Title: SLC12A2, Solute carrier family 12 member 2 in Cavia porcellus

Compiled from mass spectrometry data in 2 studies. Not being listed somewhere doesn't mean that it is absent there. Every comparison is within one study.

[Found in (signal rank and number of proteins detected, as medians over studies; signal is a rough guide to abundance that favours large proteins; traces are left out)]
cochlea  #160 of 1300 (1 study)
choroid  #990 of 6700 (1 study)
retina  #2800 of 6600 (1 study)
sclera  #3400 of 6100 (1 study)